== Homo sapiens SLC5A12 (Sodium-coupled monocarboxylate transporter 2) ==

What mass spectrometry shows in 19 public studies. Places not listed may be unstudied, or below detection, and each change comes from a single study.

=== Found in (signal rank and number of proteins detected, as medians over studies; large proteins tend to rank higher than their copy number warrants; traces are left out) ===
- kidney cortex [no. 720 of 4600 (2 studies)]
- kidney [no. 930 of 2800 (8 studies, middle half 630 to 1200)]
- kidney tubulointerstitium [no. 1600 of 6800 (1 study)]
- tubulointerstitium [no. 770 of 1300 (1 study)]
- amniotic fluid [no. 1100 of 1800 (1 study)]
- jejunal enterocytes [no. 2200 of 6200 (1 study)]
- jejunal mucosa [no. 3100 of 6400 (1 study)]
- kidney tubules [no. 3000 of 5000 (1 study)]

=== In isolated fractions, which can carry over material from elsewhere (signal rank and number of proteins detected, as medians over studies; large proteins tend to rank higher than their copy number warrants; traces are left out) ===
- urine, extracellular vesicles [no. 210 of 2000 (2 studies, 97 to 320)]
- amniotic fluid, extracellular vesicles [no. 470 of 4100 (2 studies, 100 to 830)]

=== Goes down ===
- term vs second trimester gestation — extracellular vesicles isolated from human amniotic fluid — 5.3-fold (n=6)
- chromophobe renal cell carcinoma tumour vs adjacent healthy kidney tissue — adjacent non-tumour kidney tissue from patients with chromophobe renal cell carcinoma — quantified only in healthy kidney (n=10)